## Homo sapiens Alkylglycerol monooxygenase (AGMO) [Q6ZNB7]

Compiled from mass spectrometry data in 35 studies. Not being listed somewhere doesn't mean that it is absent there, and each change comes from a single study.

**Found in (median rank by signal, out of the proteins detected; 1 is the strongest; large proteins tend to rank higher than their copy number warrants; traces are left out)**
  jejunal enterocytes | #2200 of 6200 (1 study)
  hepatocytes | #1800 of 4100 (5 studies, 1300 to 2100)
  primary hepatocytes | #2100 of 5400 (2 studies)
  hepatocyte spheroids | #1700 of 3200 (1 study)
  liver | #2500 of 4900 (13 studies, middle half 2400 to 2700)
  metastatic pancreatic ductal adenocarcinoma tumor | #3300 of 7000 (1 study)
  soleus muscle | #3200 of 5800 (1 study)
  jejunal mucosa | #3400 of 6400 (1 study)
  liver spheroids | #3400 of 5900 (1 study)
  WM239A cells | #4100 of 7200 (1 study)
  A375 cells | #4000 of 6900 (4 studies, 3500 to 5600)
  K029A cells | #3900 of 6300 (1 study)
  Huh7 cells | #4500 of 7400 (3 studies, 4400 to 6400)
  Huh7 cells (Homo sapiens with MERS coronavirus) | #4600 of 6900 (1 study)

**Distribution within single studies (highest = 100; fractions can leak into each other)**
  hepatocytes 100, Kupffer cells 6

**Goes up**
  hepatocellular carcinoma vs intrahepatic cholangiocarcinoma on normal liver — fresh-frozen tumour tissue from patients with liver or bile duct cancers — 5.8x (n=6)
  10 µM TBBPA vs DMSO (4 days) — in vitro differentiated human SGBS adipocytes — 2.5x (n=4)
  10 µM TBBPS vs DMSO (4 days) — in vitro differentiated human SGBS adipocytes — 2.1x (n=4)
  10 µM TCBPS vs DMSO (4 days) — in vitro differentiated human SGBS adipocytes — 2.6x (n=4)
  10 µM TBBPA vs DMSO (8 days) — in vitro differentiated human SGBS adipocytes — 3.3x (n=4); this study has 3 more such comparisons

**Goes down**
  riboflavin-deficient vs 1 µM riboflavin medium, 96 h — human A375 melanoma cells — 1.6x (n=5)
  riboflavin-deficient vs 1 µM riboflavin medium, 144 h — human A375 melanoma cells — 2.6x (n=5)
  CR-1-31-B (10 nM, 36 h) vs DMSO — human A375 melanoma cells — 1.6x (n=4)
  BRAF-inhibitor-resistant A375R vs parental A375, both DMSO-treated — BRAF-inhibitor-resistant human A375R melanoma cells selected with PLX4032 vs human A375 melanoma cells — 2.1x (n=4)
  lymphocyte-rich hepatocellular carcinoma vs adjacent normal tissue — formalin-fixed paraffin-embedded liver tissue from patients with hepatocellular carcinoma — 3.5x (n=13)

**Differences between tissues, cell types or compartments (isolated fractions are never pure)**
  hepatic stellate cells vs hepatocytes — Homo sapiens — quantified only in Hepatocytes (n=3)
  liver sinusoidal endothelial cells vs hepatocytes — Homo sapiens — quantified only in Hepatocytes (n=3)